Title: Saccharomyces cerevisiae MRPL27 (Large ribosomal subunit protein mL41)

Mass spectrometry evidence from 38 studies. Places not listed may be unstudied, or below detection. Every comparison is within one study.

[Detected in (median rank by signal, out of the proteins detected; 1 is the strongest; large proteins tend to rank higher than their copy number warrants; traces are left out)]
- cultured cells  no. 2300 of 3800 (29 studies, middle half 1800 to 2600)

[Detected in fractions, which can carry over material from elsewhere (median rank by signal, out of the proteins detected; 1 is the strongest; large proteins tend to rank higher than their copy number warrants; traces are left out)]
- cultured cells, mitochondria  no. 590 of 2800 (3 studies, 440 to 750)
- cultured cells, nucleus  no. 820 of 3300 (1 study)

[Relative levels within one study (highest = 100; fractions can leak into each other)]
- fractions of cultured cells: 3,000 g pellet 100, 1,000 g pellet 83, 6,000 g pellet 24

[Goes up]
- Saccharomyces cerevisiae cells | ethanol vs glucose as carbon source, wild type | quantified only in WT ethanol (n=4)

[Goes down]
- Saccharomyces cerevisiae cells grown in synthetic complete glucose medium | ups1Δ vs wild type | 2.4x (n=4)

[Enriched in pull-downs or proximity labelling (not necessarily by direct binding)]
- anti-HA pull-downs from Saccharomyces cerevisiae cell lysates | HA-PUB1 WT pull-down vs background control pull-down | 33x (n=5)
- anti-HA pull-downs from Saccharomyces cerevisiae cell lysates | HA-PUB1 mutant N pull-down vs background control pull-down | 5.7x (n=5)
- TAP pull-downs from Saccharomyces cerevisiae BY4741 cells grown in YPD | Prp43-TAP pull-down vs untagged control pull-down | quantified only in Prp43-TAP (n=4)
- anti-FLAG pull-downs from Saccharomyces cerevisiae cells | FLAG-tagged Jlp2 pull-down vs HA-tagged Jlp2 control | 25x (n=4)
- anti-FLAG pull-downs from lysed mitochondria of Saccharomyces cerevisiae | Phb2-FLAG pull-down vs untagged wild-type control, LDS elution | 4.8x (n=3)